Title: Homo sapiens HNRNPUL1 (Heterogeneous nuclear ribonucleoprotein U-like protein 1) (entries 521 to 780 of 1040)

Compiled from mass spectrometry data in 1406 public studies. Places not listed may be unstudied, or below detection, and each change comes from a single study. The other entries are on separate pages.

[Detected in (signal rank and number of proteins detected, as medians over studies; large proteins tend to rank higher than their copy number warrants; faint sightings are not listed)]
• SK-MEL-2 cells: no. 1100 of 6600 (1 study)
• OVSAHO cells: no. 990 of 5000 (1 study)
• HGEK-16 gingival keratinocytes: no. 780 of 3100 (1 study)
• placental villi (Homo sapiens with Zika virus): no. 790 of 3200 (1 study)
• transplanted colon organoids: no. 960 of 4700 (1 study)
• granulosa cells: no. 890 of 4000 (4 studies, 590 to 1600)
• Caki-1 cells: no. 660 of 2200 (3 studies, 650 to 870)
• H226 cells: no. 790 of 3100 (1 study)
• KCNR cells: no. 1300 of 8700 (1 study)
• pelvis: no. 1000 of 5400 (1 study)
• tonsil: no. 850 of 3600 (2 studies, 720 to 980)
• iPSC-derived myoblasts: no. 1100 of 5700 (1 study)
• ovary: no. 850 of 3600 (2 studies, 450 to 1300)
• PC-3 cells: no. 1100 of 5800 (10 studies, middle half 960 to 1300)
• limbal epithelial stem cells: no. 920 of 4100 (1 study)
• monocyte-derived mature dendritic cells (Homo sapiens with Human alphaherpesvirus 1): no. 890 of 3900 (1 study)
• H1944 cells: no. 740 of 2700 (1 study)
• stem cell-derived islets: no. 980 of 4700 (1 study)
• astrocytes: no. 910 of 4000 (3 studies, 590 to 1100)
• dental pulp stem cells: no. 960 of 4400 (1 study)
• mature monocyte-derived dendritic cells: no. 900 of 3800 (1 study)
• BT12 cells: no. 700 of 2400 (1 study)
• testis: no. 910 of 3900 (2 studies, 490 to 1300)
• aortic endothelial cells: no. 1100 of 6100 (2 studies, 1100 to 1200)
• dentate gyrus: no. 1000 of 4900 (1 study)
• C3A cells: no. 860 of 3400 (1 study)
• Panc-1 cells: no. 1100 of 5600 (8 studies, middle half 900 to 1200)
• synovial membrane: no. 1200 of 7000 (1 study)
• bone marrow mesenchymal progenitor cells: no. 860 of 3500 (1 study)
• A431 cells: no. 1200 of 6200 (4 studies, 360 to 1200)
• Huh7 cells (Homo sapiens with Zika virus): no. 630 of 1800 (1 study)
• JSQ-3 cells: no. 840 of 3300 (1 study)
• breast: no. 960 of 4200 (4 studies, 420 to 3300)
• A375R cells: no. 1100 of 5600 (1 study)
• H4 neuroglioma cells: no. 870 of 3500 (1 study)
• Huh7 cells (Homo sapiens with Dengue virus): no. 630 of 1800 (1 study)
• pancreatic islets: no. 1000 of 4700 (3 studies, 970 to 1300)
• monocyte-derived dendritic cells: no. 690 of 2100 (1 study)
• Huh7 xenograft tumor (Homo sapiens with Mus musculus): no. 990 of 4400 (1 study)
• HPDE cells: no. 750 of 2500 (1 study)
• N/TERT keratinocytes: no. 1000 of 4700 (1 study)
• SK-HEP-1 cells: no. 900 of 3600 (1 study)
• HGEK-16 gingival keratinocytes (Homo sapiens with Aggregatibacter aphrophilus with Aggregatibacter actinomycetemcomitans): no. 860 of 3300 (1 study)
• paraganglioma: no. 880 of 3500 (1 study)
• MNT-1 cells: no. 1100 of 5800 (2 studies, 830 to 1500)
• Capan-2 cells: no. 740 of 2400 (3 studies, 640 to 820)
• SiHa cells: no. 570 of 1400 (1 study)
• iPSC-derived macrophages: no. 1100 of 5300 (3 studies, 860 to 1900)
• pluripotent stem cells: no. 1100 of 5600 (1 study)
• colon mucosa: no. 930 of 3700 (4 studies, 690 to 1400)
• H460 cells: no. 1100 of 4800 (2 studies, 990 to 1100)
• HEK293T cells (Homo sapiens with Severe acute respiratory syndrome coronavirus 2): no. 1100 of 5200 (1 study)
• HaCaT cells: no. 1100 of 4900 (6 studies, 710 to 1500)
• 143B cells: no. 1000 of 4500 (1 study)
• MCF10A cells: no. 1000 of 4500 (10 studies, middle half 730 to 1200)
• colorectal adenoma: no. 1100 of 5200 (2 studies, 990 to 1200)
• adipose tissue mast cells: no. 840 of 3000 (1 study)
• lung: no. 880 of 3200 (10 studies, middle half 750 to 950)
• SCC61 cells: no. 900 of 3300 (1 study)
• SiHa cells (Homo sapiens with Human papillomavirus type 16): no. 980 of 3900 (1 study)
• MUTZ-3 cells: no. 1000 of 4200 (1 study)
• MAST109 cells: no. 1500 of 8700 (1 study)
• monocyte-derived macrophages: no. 1100 of 5000 (8 studies, middle half 920 to 1400)
• bone marrow mesenchymal stromal cells: no. 1100 of 4800 (2 studies)
• testicular peritubular cells: no. 790 of 2600 (2 studies, 740 to 850)
• liver spheroids: no. 1200 of 5900 (1 study)
• SU-DIPGXIII cells: no. 810 of 2600 (1 study)
• Mast97 cells: no. 1500 of 8700 (1 study)
• 786-O cells: no. 690 of 1900 (2 studies, 590 to 800)
• cardiac fibroblasts: no. 900 of 3200 (2 studies)
• SGBS preadipocytes: no. 810 of 2600 (1 study)
• LNCaP cells: no. 1100 of 5000 (8 studies, middle half 940 to 1400)
• vertebra bone marrow: no. 1200 of 5400 (1 study)
• SCC-25 cells: no. 910 of 3300 (1 study)
• teratoma: no. 940 of 3400 (1 study)
• OCI-Ly1 cells: no. 1400 of 7900 (1 study)
• HGEK-16 gingival keratinocytes (Homo sapiens with Aggregatibacter aphrophilus): no. 930 of 3300 (1 study)
• myospheres: no. 800 of 2500 (1 study)
• OE33 cells: no. 1100 of 4600 (2 studies, 730 to 1500)
• SUP-T1 cells: no. 840 of 2700 (2 studies, 590 to 1100)
• prostate: no. 1100 of 4700 (2 studies, 1000 to 1200)
• keratinocytes: no. 1000 of 4100 (6 studies, 760 to 1800)
• glioblastoma cells: no. 980 of 3600 (7 studies, 400 to 2300)
• H1792 cells: no. 880 of 2900 (1 study)
• colon: no. 1100 of 4300 (8 studies, middle half 700 to 1400)
• T24 cells: no. 900 of 3000 (3 studies, 800 to 1200)
• colon cancer cells: no. 1300 of 6100 (1 study)
• A1847 cells: no. 1100 of 4400 (1 study)
• Kasumi-1 cells: no. 1100 of 4500 (3 studies, 740 to 1700)
• dermal microvascular endothelial cells: no. 1400 of 6700 (2 studies, 890 to 1800)
• meibomian gland carcinoma cells: no. 1000 of 3800 (1 study)
• trophectoderm stem cells: no. 920 of 3000 (1 study)
• OE19 cells: no. 960 of 3200 (1 study)
• alveolar type 2 epithelial cells: no. 860 of 2600 (1 study)
• dermal fibroblasts: no. 1200 of 5300 (10 studies, middle half 1100 to 1600)
• HaCaT cells (Homo sapiens with Human alphaherpesvirus 1): no. 1300 of 5800 (1 study)
• HFF-1 cells (Homo sapiens with Monkeypox virus): no. 930 of 3000 (1 study)
• colorectal tumor: no. 1100 of 4000 (5 studies, 720 to 1300)
• iPSC-derived midbrain dopaminergic neurons: no. 1400 of 6800 (2 studies, 1200 to 1600)
• jejunal enteroids: no. 1400 of 6700 (1 study)
• skin organoid epidermis: no. 1400 of 7100 (1 study)
• exocrine pancreas: no. 1300 of 5800 (2 studies)
• coronary artery endothelial cells: no. 1100 of 3900 (4 studies, 570 to 1900)
• NIH:OVCAR-3 cells: no. 1200 of 4900 (1 study)
• pancreatic β-like cell spheroids: no. 840 of 2400 (1 study)
• HepAD38 cells: no. 1100 of 4400 (1 study)
• prostate tumor orthograft (Homo sapiens with Mus musculus): no. 940 of 3000 (1 study)
• right atrium: no. 1300 of 5200 (2 studies, 970 to 1600)
• pleura: no. 1300 of 5500 (1 study)
• jejunal enterocytes: no. 1400 of 6200 (1 study)
• monocyte-derived mature dendritic cells (Homo sapiens with Human alphaherpesvirus 2): no. 1100 of 3900 (1 study)
• intestinal epithelial cell monolayers: no. 1300 of 5500 (1 study)
• HGEK-16 gingival keratinocytes (Homo sapiens with Aggregatibacter actinomycetemcomitans): no. 1000 of 3300 (1 study)
• ReN-derived astrocytes: no. 860 of 2300 (1 study)
• KGN cells: no. 1100 of 4100 (3 studies, 660 to 1300)
• triple-negative breast cancer cells: no. 850 of 2300 (1 study)
• cholangiocytes: no. 1500 of 7500 (1 study)
• lung microvascular endothelial cells: no. 1200 of 4600 (1 study)
• HK-2 cells: no. 1200 of 4600 (2 studies, 1100 to 1400)
• 3D bone model: no. 1000 of 3300 (1 study)
• thyroid gland: no. 1200 of 4100 (2 studies, 950 to 1400)
• PANC-1 and stellate cell co-culture: no. 840 of 2200 (1 study)
• Huh7 cells (Homo sapiens with Poliovirus): no. 770 of 1800 (1 study)
• umbilical vein endothelial cells: no. 1200 of 4100 (6 studies, 570 to 1300)
• LNCaP AI cells: no. 1500 of 6700 (1 study)
• skeletal muscle myotubes: no. 1100 of 3400 (2 studies, 870 to 1300)
• honeycomb cyst airway: no. 1100 of 3500 (1 study)
• T47D cells: no. 1200 of 4300 (8 studies, middle half 1000 to 1500)
• vertebra: no. 1400 of 5700 (1 study)
• placenta: no. 950 of 2500 (1 study)
• NCI-H292 cells: no. 850 of 2000 (1 study)
• hippocampal graft (Homo sapiens with Mus musculus): no. 1700 of 7600 (1 study)
• head and neck squamous cell carcinoma tumor: no. 1800 of 9200 (1 study)
• Hs 766T cells: no. 930 of 2400 (2 studies, 930 to 940)
• UMRC-2 cells: no. 940 of 2400 (1 study)
• IMR-90 cells: no. 1700 of 7500 (1 study)
• Huh-7 Lunet cells: no. 1000 of 2700 (1 study)
• aortic smooth muscle cells: no. 1400 of 5300 (1 study)
• SUIT-2 cells: no. 920 of 2300 (2 studies, 850 to 1000)
• SK-N-BE(2)-C cells: no. 1300 of 4700 (1 study)
• left ventricle myocardium: no. 1000 of 2800 (1 study)
• jejunal mucosa: no. 1600 of 6400 (1 study)
• aortic valve: no. 1200 of 3800 (1 study)
• menstrual blood-derived mesenchymal stem cells: no. 700 of 1300 (1 study)
• olfactory neuroepithelial cells: no. 1100 of 2900 (1 study)
• microglia: no. 1700 of 7200 (1 study)
• urinary bladder: no. 1300 of 4600 (1 study)
• mesenchymal stem cells: no. 1400 of 4800 (4 studies, 710 to 1500)
• lymph node: no. 890 of 2000 (1 study)
• pancreatic cancer cell lines: no. 1200 of 3500 (1 study)
• olfactory mucosa: no. 1200 of 3300 (1 study)
• epidermal keratinocytes: no. 1200 of 3400 (2 studies, 820 to 1500)
• SQ20B cells: no. 1100 of 3200 (1 study)
• exocrine pancreas parenchyma: no. 990 of 2500 (1 study)
• colon goblet cells: no. 1700 of 6800 (1 study)
• dermal interstitial fluid: no. 720 of 1300 (1 study)
• epidermis: no. 1000 of 2400 (2 studies, 730 to 1300)
• ChiPS4 cells: no. 1300 of 3900 (1 study)
• kidney cortex: no. 1400 of 4600 (2 studies, 1100 to 1700)
• intrahepatic cholangiocarcinoma cell lines: no. 1100 of 2700 (1 study)
• intestinal organoid monolayers (Homo sapiens with microbial community): no. 1600 of 6300 (1 study)
• neuroblastoma cells: no. 1100 of 2700 (2 studies, 980 to 1200)
• mature monocyte-derived dendritic cells (Homo sapiens with human herpesvirus 2): no. 1300 of 3800 (1 study)
• kidney: no. 1200 of 3200 (7 studies, 790 to 1700)
• thoracic aorta: no. 1700 of 6800 (1 study)
• intracellular in epithelial cells (Pseudomonas aeruginosa with Homo sapiens): no. 1400 of 4200 (1 study)
• high-grade glioma: no. 1200 of 3500 (2 studies, 790 to 1700)
• bronchoalveolar lavage fluid: no. 1400 of 4600 (1 study)
• adrenal gland: no. 1700 of 6300 (3 studies, 1600 to 1800)
• skull bone marrow: no. 1400 of 4300 (1 study)
• gingival epithelial cells: no. 710 of 1100 (1 study)
• CFPAC-1 cells: no. 990 of 2200 (2 studies, 900 to 1100)
• mammary gland: no. 650 of 950 (1 study)
• dermal lymphatic endothelial cells: no. 1400 of 4600 (1 study)
• thrombus: no. 1000 of 2300 (1 study)
• pheochromocytoma cells: no. 1300 of 3600 (1 study)
• tumor interstitial fluid: no. 1000 of 2200 (1 study)
• ileal surface epithelium: no. 700 of 1100 (1 study)
• dermis: no. 1100 of 2500 (2 studies, 640 to 1500)
• SNU-475 cells: no. 690 of 1000 (1 study)
• pancreatic ductal adenocarcinoma cells: no. 820 of 1400 (1 study)
• HepaRG cells: no. 1000 of 2200 (3 studies, 1000 to 1200)
• esophagus: no. 1100 of 2800 (6 studies, 710 to 2100)
• small airway: no. 1100 of 2600 (1 study)
• glomerulus: no. 940 of 1800 (2 studies, 880 to 1000)
• cardiac microtissue: no. 1300 of 3300 (1 study)
• pelvis bone marrow: no. 1600 of 5500 (1 study)
• amniotic fluid cells: no. 1100 of 2700 (1 study)
• lung alveoli: no. 910 of 1700 (1 study)
• brain: no. 1600 of 5100 (3 studies, 1300 to 2700)
• cytotrophoblast progenitor cells: no. 1200 of 2900 (1 study)
• SNU-387 cells: no. 1800 of 6300 (2 studies, 1400 to 2100)
• ascending colon: no. 1100 of 2300 (1 study)
• macrophages: no. 1400 of 3600 (2 studies, 1200 to 1600)
• glomeruli: no. 1400 of 3800 (2 studies, 1100 to 1800)
• skin: no. 1300 of 3400 (10 studies, middle half 1100 to 1500)
• lung adenocarcinoma cells: no. 1900 of 7100 (2 studies, 1000 to 2900)
• glioblastoma tumor: no. 1300 of 3100 (1 study)
• myoblasts (Homo sapiens with Zika virus): no. 1300 of 3300 (1 study)
• BEAS-2B cells: no. 1200 of 2500 (3 studies, 670 to 1700)
• anterior lens capsule: no. 1700 of 5500 (1 study)
• mesangial cells: no. 1900 of 6800 (1 study)
• iPSC-derived skeletal muscle cells: no. 800 of 1200 (1 study)
• imBMEP-A cells: no. 1400 of 3500 (1 study)
• rectal cancer: no. 1500 of 4000 (1 study)
• upper respiratory tract swabs (Homo sapiens with Severe acute respiratory syndrome coronavirus 2): no. 820 of 1200 (1 study)
• cerebellum: no. 1400 of 3700 (4 studies, 1200 to 1600)
• NCI-H1975 cells: no. 1700 of 5500 (2 studies, 1300 to 2200)
• BeWo b30 cells: no. 1500 of 4000 (1 study)
• meningioma: no. 950 of 1600 (2 studies, 530 to 1400)
• left atrium: no. 1700 of 5300 (1 study)
• prefrontal cortex: no. 2200 of 8500 (1 study)
• mature scar: no. 910 of 1400 (1 study)
• heart: no. 1600 of 4200 (3 studies, 750 to 2600)
• HD-MB03 cells: no. 1600 of 4300 (2 studies, 1100 to 2000)
• C-33 A cells: no. 890 of 1400 (1 study)
• nasal secretions: no. 900 of 1400 (1 study)
• liver: no. 1700 of 4800 (18 studies, middle half 1400 to 1900)
• brown adipocytes: no. 1300 of 3100 (1 study)
• PC-3 and PC-3M cells: no. 1200 of 2600 (1 study)
• drain fluid: no. 940 of 1500 (1 study)
• sputum: no. 1300 of 2600 (1 study)
• HMEC-1 cells: no. 1400 of 3300 (1 study)
• hematopoietic stem cells: no. 1500 of 3500 (1 study)
• ACH-3P cells: no. 1300 of 2600 (1 study)
• HSC-6 cells: no. 1400 of 3200 (1 study)
• WM-266-4 cells: no. 1200 of 2500 (1 study)
• myoblasts: no. 1300 of 2700 (2 studies)
• stratum corneum: no. 1500 of 3500 (1 study)
• hepatocyte-like cells: no. 1400 of 3300 (1 study)
• thyroid: no. 1200 of 2000 (2 studies, 1000 to 1300)
• subcutaneous adipose tissue: no. 1600 of 3900 (3 studies, 1300 to 2300)
• hepatocyte spheroids: no. 1400 of 3200 (3 studies, 1400 to 1700)
• iPSC-derived dopaminergic neurons: no. 2400 of 8800 (1 study)
• fibroblastic foci: no. 1400 of 2700 (1 study)
• cultured adipocytes: no. 2000 of 6000 (1 study)
• intestine: no. 1300 of 2600 (1 study)
• primary hepatocytes: no. 1900 of 5400 (2 studies, 1800 to 2000)
• bone marrow stromal stem cells: no. 1600 of 3700 (1 study)
• right atrial appendage: no. 1700 of 3900 (1 study)
• mitral valve: no. 1500 of 3000 (1 study)
• skull: no. 1800 of 4200 (2 studies, 1400 to 2100)
• myotubes: no. 1400 of 2500 (3 studies, 1300 to 1500)
• adipocytes: no. 1700 of 3700 (2 studies, 1500 to 1900)
• pancreatic tumor stroma: no. 1200 of 1900 (1 study)
• QH cells: no. 1700 of 3500 (1 study)
• sonicate fluid: no. 1500 of 2700 (1 study)
• trophoblast stem cells: no. 2000 of 5200 (2 studies, 1800 to 2300)
• epithelium overlying fibroblastic foci: no. 1400 of 2500 (1 study)
• heart left ventricle: no. 2100 of 5500 (3 studies, 1200 to 3100)
• hepatocytes: no. 1700 of 3500 (7 studies, 1500 to 2400)
• RMG-1 cells: no. 1500 of 2500 (1 study)
• HCT-15 cells: no. 2200 of 5900 (2 studies, 1000 to 3400)
• HCC1937 cells: no. 1900 of 4100 (1 study)
• visceral adipose tissue: no. 1400 of 2400 (2 studies, 1300 to 1500)
• CHP-212 cells: no. 1300 of 1900 (1 study)
• uterine fluid: no. 1500 of 2400 (1 study)
• MDA-MB-415 cells: no. 1900 of 4000 (1 study)
• hepatic progenitor cells: no. 1700 of 3400 (1 study)
• pancreatic stroma: no. 1400 of 2000 (1 study)